== Drosophila melanogaster Nipsnap Protein NipSnap ==

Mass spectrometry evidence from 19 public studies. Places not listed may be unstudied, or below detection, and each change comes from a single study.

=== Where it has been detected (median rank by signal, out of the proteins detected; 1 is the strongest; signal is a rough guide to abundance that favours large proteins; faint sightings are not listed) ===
head: no. 420 of 4600 (4 studies, 270 to 910)
whole body: no. 600 of 3100 (3 studies, 560 to 1100)
male accessory gland: no. 450 of 1500 (1 study)
flight muscle: no. 570 of 2200 (1 study)
prepupa: no. 1000 of 6900 (1 study)
larva: no. 1100 of 5100 (2 studies, 990 to 1200)
midgut: no. 620 of 1400 (3 studies, 530 to 960)
S2R+ cells: no. 1100 of 4200 (1 study)
female reproductive tract: no. 800 of 1700 (1 study)
testis: no. 1600 of 5700 (1 study)

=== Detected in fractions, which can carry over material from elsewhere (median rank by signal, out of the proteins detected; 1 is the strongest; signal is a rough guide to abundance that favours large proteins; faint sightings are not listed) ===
S2 cells, lipid droplets: no. 660 of 4100 (1 study)
L2-4 cells, chromatin: no. 910 of 3400 (1 study)
L2-4 cells, soluble nuclear extract: no. 1100 of 3800 (1 study)

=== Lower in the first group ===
indirect flight muscles of adult Drosophila melanogaster | salm knockdown vs wild type | 2.1x (n=2)
midguts of w1118 Drosophila melanogaster animals | 0 h RPF vs -4 h RPF | 1.7x (n=4)

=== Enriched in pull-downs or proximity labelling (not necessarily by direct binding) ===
NeutrAvidin pull-downs of biotinylated proteins from fat body of Drosophila melanogaster larvae 6 h after wing imaginal disc ablation | Golgi Mgat2-TurboID vs cytosolic V5-TurboID labeling | 2.3x (n=3)
NeutrAvidin pull-downs of biotinylated proteins from fat body of Drosophila melanogaster larvae 6 h after wing imaginal disc ablation | ER BirA*G3-ER vs cytosolic V5-TurboID labeling | 2.4x (n=3)
NeutrAvidin pull-downs of biotinylated proteins from fat body of Drosophila melanogaster larvae 0 h after wing imaginal disc ablation | Golgi Mgat2-TurboID vs cytosolic V5-TurboID labeling | 2.1x (n=3)

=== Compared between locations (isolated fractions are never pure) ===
Drosophila melanogaster | jump muscle vs flight muscle | 4.3x lower (n=2)